ssuA (Putative periplasmic aliphatic sulfonate-binding protein) in Pseudomonas aeruginosa

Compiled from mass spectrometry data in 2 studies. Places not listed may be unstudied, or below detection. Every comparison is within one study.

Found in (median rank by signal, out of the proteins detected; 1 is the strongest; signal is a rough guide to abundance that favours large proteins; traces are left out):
• pellicle biofilm: #740 of 1800 (1 study)
• cultured cells: #1600 of 3300 (2 studies, 1300 to 2000)

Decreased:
• Pseudomonas aeruginosa UCBPP-PA14 cells in MOPS minimal medium | nutrient-replete growth vs 48 h nitrogen starvation | 1.8x (n=4)